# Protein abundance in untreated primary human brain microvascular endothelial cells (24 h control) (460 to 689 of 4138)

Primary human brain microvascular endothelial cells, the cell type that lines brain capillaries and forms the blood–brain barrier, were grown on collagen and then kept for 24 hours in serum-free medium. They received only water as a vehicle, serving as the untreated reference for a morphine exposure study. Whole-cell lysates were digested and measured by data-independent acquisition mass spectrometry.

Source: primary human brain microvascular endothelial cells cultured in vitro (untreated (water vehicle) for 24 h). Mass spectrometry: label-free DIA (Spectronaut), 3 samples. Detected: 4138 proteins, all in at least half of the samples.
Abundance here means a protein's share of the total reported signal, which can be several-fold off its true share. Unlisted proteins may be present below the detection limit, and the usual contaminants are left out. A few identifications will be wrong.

gene	protein id	protein	abundance (ppm)
GSN	P06396	Gelsolin	360
ALDOC	P09972	Fructose-bisphosphate aldolase C	350
H1-5	P16401	Histone H1.5	350
SERPINB9	P50453	Serpin B9	350
ERP29	P30040	Endoplasmic reticulum resident protein 29	350
CDC37	Q16543	Hsp90 co-chaperone Cdc37	350
STOM	P27105	Stomatin	350
ATP5F1C	P36542	ATP synthase F(1) complex subunit gamma, mitochondrial	350
FKBP4	Q02790	Peptidyl-prolyl cis-trans isomerase FKBP4	350
FHL2	Q14192	Four and a half LIM domains protein 2	350
PAICS	P22234	Bifunctional phosphoribosylaminoimidazole carboxylase/phosphoribosylaminoimidazole succinocarboxamide synthetase	350
RPS6	P62753	Small ribosomal subunit protein eS6	340
OTUB1	Q96FW1	Ubiquitin thioesterase OTUB1	340
PSMD6	Q15008	26S proteasome non-ATPase regulatory subunit 6	340
RBMX	P38159	RNA-binding motif protein, X chromosome	340
SRRM2	Q9UQ35	Serine/arginine repetitive matrix protein 2	340
VPS35	Q96QK1	Vacuolar protein sorting-associated protein 35	340
RPS10	P46783	Small ribosomal subunit protein eS10	340
ETF1	P62495	Eukaryotic peptide chain release factor subunit 1	340
PGLS	O95336	6-phosphogluconolactonase	340
HUWE1	Q7Z6Z7	E3 ubiquitin-protein ligase HUWE1	340
ATP5MG	O75964	ATP synthase F(0) complex subunit g, mitochondrial	340
BANF1	O75531	Barrier-to-autointegration factor	330
DNM1L	O00429	Dynamin-1-like protein	330
CYFIP1	Q7L576	Cytoplasmic FMR1-interacting protein 1	330
COTL1	Q14019	Coactosin-like protein	330
ALDH18A1	P54886	Delta-1-pyrroline-5-carboxylate synthase	330
ARPC1B	O15143	Actin-related protein 2/3 complex subunit 1B	330
MT-CO2	P00403	Cytochrome c oxidase subunit 2	330
DLST	P36957	Dihydrolipoyllysine-residue succinyltransferase component of 2-oxoglutarate dehydrogenase complex, mitochondrial	330
IMMT	Q16891	MICOS complex subunit MIC60	330
NSFL1C	Q9UNZ2	NSFL1 cofactor p47	330
PSMC3	P17980	26S proteasome regulatory subunit 6A	330
MOGS	Q13724	Mannosyl-oligosaccharide glucosidase	330
PLOD3	O60568	Multifunctional procollagen lysine hydroxylase and glycosyltransferase LH3	320
PPM1F	P49593	Protein phosphatase 1F	320
SRI	P30626	Sorcin	320
SSB	P05455	Lupus La protein	320
NAP1L1	P55209	Nucleosome assembly protein 1-like 1	320
ENG	P17813	Endoglin	320
NARS1	O43776	Asparagine--tRNA ligase, cytoplasmic	320
RAB1A	P62820	Ras-related protein Rab-1A	320
RPLP1	P05386	Large ribosomal subunit protein P1	320
ATAD3A	Q9NVI7	ATPase family AAA domain-containing protein 3A	320
ARPC5	O15511	Actin-related protein 2/3 complex subunit 5	320
EIF4B	P23588	Eukaryotic translation initiation factor 4B	320
PML	P29590	Protein PML	320
HNRNPUL2	Q1KMD3	Heterogeneous nuclear ribonucleoprotein U-like protein 2	320
GCN1	Q92616	Stalled ribosome sensor GCN1	320
DCTN1	Q14203	Dynactin subunit 1	320
COX5B	P10606	Cytochrome c oxidase subunit 5B, mitochondrial	320
EIF4A3	P38919	Eukaryotic initiation factor 4A-III	320
LAMC1	P11047	Laminin subunit gamma-1	320
YWHAH	Q04917	14-3-3 protein eta	310
AHSA1	O95433	Activator of 90 kDa heat shock protein ATPase homolog 1	310
GART	P22102	Trifunctional purine biosynthetic protein adenosine-3	310
RPL10	P27635	Large ribosomal subunit protein uL16	310
CBR1	P16152	Carbonyl reductase [NADPH] 1	310
PAFAH1B1	P43034	Platelet-activating factor acetylhydrolase IB subunit beta	310
SNRPD2	P62316	Small nuclear ribonucleoprotein Sm D2	310
AK1	P00568	Adenylate kinase isoenzyme 1	310
SF3B1	O75533	Splicing factor 3B subunit 1	310
ANXA11	P50995	Annexin A11	310
PRPF19	Q9UMS4	Pre-mRNA-processing factor 19	310
KIF5B	P33176	Kinesin-1 heavy chain	310
TPD52L2	O43399	Tumor protein D54	310
PSMD13	Q9UNM6	26S proteasome non-ATPase regulatory subunit 13	310
SRM	P19623	Spermidine synthase	300
SRSF7	Q16629	Serine/arginine-rich splicing factor 7	300
CTNNB1	P35222	Catenin beta-1	300
CORO1B	Q9BR76	Coronin-1B	300
PXDN	Q92626	Peroxidasin homolog	300
PITRM1	Q5JRX3	Presequence protease, mitochondrial	300
RPL35	P42766	Large ribosomal subunit protein uL29	300
RAB2A	P61019	Ras-related protein Rab-2A	300
MARS1	P56192	Methionine--tRNA ligase, cytoplasmic	300
UBE2V1	Q13404	Ubiquitin-conjugating enzyme E2 variant 1	300
AP2A2	O94973	AP-2 complex subunit alpha-2	300
RNPEP	Q9H4A4	Aminopeptidase B	300
GBE1	Q04446	1,4-alpha-glucan-branching enzyme	300
MAPRE1	Q15691	Microtubule-associated protein RP/EB family member 1	300
NQO1	P15559	NAD(P)H dehydrogenase [quinone] 1	300
P3H1	Q32P28	Prolyl 3-hydroxylase 1	300
BASP1	P80723	Brain acid soluble protein 1	290
APRT	P07741	Adenine phosphoribosyltransferase	290
PEPD	P12955	Xaa-Pro dipeptidase	290
TXNDC17	Q9BRA2	Thioredoxin domain-containing protein 17	290
NASP	P49321	Nuclear autoantigenic sperm protein	290
ACTR2	P61160	Actin-related protein 2	290
RPS26	P62854	Small ribosomal subunit protein eS26	290
SF3B2	Q13435	Splicing factor 3B subunit 2	290
TXNRD1	Q16881	Thioredoxin reductase 1, cytoplasmic	290
ARF3/ARF1	P61204	ADP-ribosylation factor 3	290
EEF1A2	Q05639	Elongation factor 1-alpha 2	290
SERPINB6	P35237	Serpin B6	290
PDLIM4	P50479	PDZ and LIM domain protein 4	290
ESD	P10768	S-formylglutathione hydrolase	290
COX4I1	P13073	Cytochrome c oxidase subunit 4 isoform 1, mitochondrial	290
ST13	P50502	Hsc70-interacting protein	290
ARF4	P18085	ADP-ribosylation factor 4	290
RALY	Q9UKM9	RNA-binding protein Raly	290
ACTR1A	P61163	Alpha-centractin	290
PFAS	O15067	Phosphoribosylformylglycinamidine synthase	280
WARS1	P23381	Tryptophan--tRNA ligase, cytoplasmic	280
HLA-A	P04439	HLA class I histocompatibility antigen, A alpha chain	280
OGDH	Q02218	2-oxoglutarate dehydrogenase complex component E1	280
SH3GL1	Q99961	Endophilin-A2	280
PPA1	Q15181	Inorganic pyrophosphatase	280
FLII	Q13045	Protein flightless-1 homolog	280
ATP6V1B2	P21281	V-type proton ATPase subunit B, brain isoform	280
ACADVL	P49748	Very long-chain specific acyl-CoA dehydrogenase, mitochondrial	280
EIF3L	Q9Y262	Eukaryotic translation initiation factor 3 subunit L	280
NUDC	Q9Y266	Nuclear migration protein nudC	280
FBLIM1	Q8WUP2	Filamin-binding LIM protein 1	280
OSGEP	Q9NPF4	tRNA N6-adenosine threonylcarbamoyltransferase	280
TMEM43	Q9BTV4	Transmembrane protein 43	280
TMEM109	Q9BVC6	Voltage-gated monoatomic cation channel TMEM109	280
CAVIN2	O95810	Caveolae-associated protein 2	280
AP2A1	O95782	AP-2 complex subunit alpha-1	280
ABCE1	P61221	ATP-binding cassette sub-family E member 1	280
ARPC3	O15145	Actin-related protein 2/3 complex subunit 3	270
CSRP1	P21291	Cysteine and glycine-rich protein 1	270
ITGA6	P23229	Integrin alpha-6	270
RAC2	P15153	Ras-related C3 botulinum toxin substrate 2	270
ACAT2	Q9BWD1	Acetyl-CoA acetyltransferase, cytosolic	270
PSMC5	P62195	26S proteasome regulatory subunit 8	270
RANGAP1	P46060	Ran GTPase-activating protein 1	270
EEA1	Q15075	Early endosome antigen 1	270
APEX1	P27695	DNA repair nuclease/redox regulator APEX1	270
FKBP3	Q00688	Peptidyl-prolyl cis-trans isomerase FKBP3	270
KARS1	Q15046	Lysine--tRNA ligase	270
OLA1	Q9NTK5	Obg-like ATPase 1	270
GLG1	Q92896	Golgi apparatus protein 1	270
MAPK1	P28482	Mitogen-activated protein kinase 1	270
NDUFS1	P28331	NADH-ubiquinone oxidoreductase 75 kDa subunit, mitochondrial	270
CLTA	P09496	Clathrin light chain A	270
SYNCRIP	O60506	Heterogeneous nuclear ribonucleoprotein Q	270
SRSF2/SRSF8	Q01130	Serine/arginine-rich splicing factor 2	270
GNS	P15586	N-acetylglucosamine-6-sulfatase	270
TJP2	Q9UDY2	Tight junction protein 2	270
RAB5B	P61020	Ras-related protein Rab-5B	260
EIF3E	P60228	Eukaryotic translation initiation factor 3 subunit E	260
CNDP2	Q96KP4	Cytosolic non-specific dipeptidase	260
ITGAV	P06756	Integrin alpha-V	260
TNKS1BP1	Q9C0C2	182 kDa tankyrase-1-binding protein	260
EFEMP1	Q12805	EGF-containing fibulin-like extracellular matrix protein 1	260
EIF6	P56537	Eukaryotic translation initiation factor 6	260
DYNLL1	P63167	Dynein light chain 1, cytoplasmic	260
JPT1	Q9UK76	Jupiter microtubule associated homolog 1	260
DAD1	P61803	Dolichyl-diphosphooligosaccharide--protein glycosyltransferase subunit DAD1	260
IGF2BP3	O00425	Insulin-like growth factor 2 mRNA-binding protein 3	260
S100A13	Q99584	Protein S100-A13	260
S100A10	P60903	Protein S100-A10	260
UTRN	P46939	Utrophin	250
ATP5PD	O75947	ATP synthase peripheral stalk subunit d, mitochondrial	250
HNRNPF	P52597	Heterogeneous nuclear ribonucleoprotein F	250
HMGA1	P17096	High mobility group protein HMG-I/HMG-Y	250
SERPINB8	P50452	Serpin B8	250
NACA	E9PAV3	Nascent polypeptide-associated complex subunit alpha, muscle-specific form	250
MMP14	P50281	Matrix metalloproteinase-14	250
HINT1	P49773	Adenosine 5'-monophosphoramidase HINT1	250
MCM6	Q14566	DNA replication licensing factor MCM6	250
DNM2	P50570	Dynamin-2	250
MBOAT7	Q96N66	Membrane-bound acylglycerophosphatidylinositol O-acyltransferase MBOAT7	250
SARNP	P82979	SAP domain-containing ribonucleoprotein	250
SNRPA1	P09661	U2 small nuclear ribonucleoprotein A'	250
GNA13	Q14344	Guanine nucleotide-binding protein subunit alpha-13	250
NCOA5	Q9HCD5	Nuclear receptor coactivator 5	250
ANXA7	P20073	Annexin A7	250
HNRNPH3	P31942	Heterogeneous nuclear ribonucleoprotein H3	250
PSMA5	P28066	Proteasome subunit alpha type-5	240
SUGT1	Q9Y2Z0	Protein SGT1 homolog	240
DNAJC16	Q9Y2G8	DnaJ homolog subfamily C member 16	240
PROCR	Q9UNN8	Endothelial protein C receptor	240
FLOT1	O75955	Flotillin-1	240
LAMP2	P13473	Lysosome-associated membrane glycoprotein 2	240
RRM1	P23921	Ribonucleoside-diphosphate reductase large subunit	240
ACOT7	O00154	Cytosolic acyl coenzyme A thioester hydrolase	240
STAT1	P42224	Signal transducer and activator of transcription 1-alpha/beta	240
SMARCA5	O60264	SWI/SNF-related matrix-associated actin-dependent regulator of chromatin subfamily A member 5	240
EFHD2	Q96C19	EF-hand domain-containing protein D2	240
AK2	P54819	Adenylate kinase 2, mitochondrial	240
CYCS	P99999	Cytochrome c	240
ANP32A	P39687	Acidic leucine-rich nuclear phosphoprotein 32 family member A	240
RAD23B	P54727	UV excision repair protein RAD23 homolog B	240
PSME1	Q06323	Proteasome activator complex subunit 1	240
NNMT	P40261	Nicotinamide N-methyltransferase	240
SSBP1	Q04837	Single-stranded DNA-binding protein, mitochondrial	240
SEPTIN2	Q15019	Septin-2	240
KCTD12	Q96CX2	BTB/POZ domain-containing protein KCTD12	240
ECE1	P42892	Endothelin-converting enzyme 1	240
DHCR7	Q9UBM7	7-dehydrocholesterol reductase	240
DNAJB4	Q9UDY4	DnaJ homolog subfamily B member 4	240
RAB6A	P20340	Ras-related protein Rab-6A	240
NAPA	P54920	Alpha-soluble NSF attachment protein	240
SNRPB/SNRPN	P14678	Small nuclear ribonucleoprotein-associated proteins B and B'	240
LTA4H	P09960	Leukotriene A-4 hydrolase	240
HEXB	P07686	Beta-hexosaminidase subunit beta	240
MCM3	P25205	DNA replication licensing factor MCM3	230
EMD	P50402	Emerin	230
FDXR	P22570	NADPH:adrenodoxin oxidoreductase, mitochondrial	230
NOMO2	Q5JPE7	BOS complex subunit NOMO2	230
MAT2A	P31153	S-adenosylmethionine synthase isoform type-2	230
CSTB	P04080	Cystatin-B	230
MCM7	P33993	DNA replication licensing factor MCM7	230
SFXN3	Q9BWM7	Sideroflexin-3	230
CCAR2	Q8N163	Cell cycle and apoptosis regulator protein 2	230
SEPTIN9	Q9UHD8	Septin-9	230
EIF4G2	P78344	Eukaryotic translation initiation factor 4 gamma 2	230
YES1	P07947	Tyrosine-protein kinase Yes	230
SNRPD3	P62318	Small nuclear ribonucleoprotein Sm D3	230
PSMD12	O00232	26S proteasome non-ATPase regulatory subunit 12	230
RBBP7	Q16576	Histone-binding protein RBBP7	230
STRAP	Q9Y3F4	Serine-threonine kinase receptor-associated protein	230
HMGCS1	Q01581	Hydroxymethylglutaryl-CoA synthase, cytoplasmic	230
USP14	P54578	Ubiquitin carboxyl-terminal hydrolase 14	230
PALM2AKAP2	Q9Y2D5	PALM2-AKAP2 fusion protein	230
FBL	P22087	rRNA 2'-O-methyltransferase fibrillarin	230
TMX1	Q9H3N1	Thioredoxin-related transmembrane protein 1	230
PGM2	Q96G03	Phosphopentomutase	230
SRPRB	Q9Y5M8	Signal recognition particle receptor subunit beta	230
ATP6V1A	P38606	V-type proton ATPase catalytic subunit A	230
PAK2	Q13177	Serine/threonine-protein kinase PAK 2	230
RANBP2	P49792	E3 SUMO-protein ligase RanBP2	230
TXN	P10599	Thioredoxin	230
CACYBP	Q9HB71	Calcyclin-binding protein	220
ACSL3	O95573	Fatty acid CoA ligase Acsl3	220
GLRX3	O76003	Glutaredoxin-3	220
TBCA	O75347	Tubulin-specific chaperone A	220
MAT2B	Q9NZL9	Methionine adenosyltransferase 2 subunit beta	220